**Sus scrofa Inositol polyphosphate-5-phosphatase D (INPP5D) [A0A287ABR0]**

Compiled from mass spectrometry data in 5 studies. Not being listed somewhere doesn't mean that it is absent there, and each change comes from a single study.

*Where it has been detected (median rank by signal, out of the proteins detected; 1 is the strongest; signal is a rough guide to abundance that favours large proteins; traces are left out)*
  peripheral blood mononuclear cells [#430 of 2800 (1 study)]
  airway leukocytes [#1500 of 2400 (1 study)]
  ileum [#1700 of 3300 (1 study)]
  proximal colon [#2000 of 3500 (1 study)]
  jejunum [#2000 of 3500 (1 study)]
  lung [#3200 of 6100 (1 study)]
  lung [#2800 of 4600 (1 study)]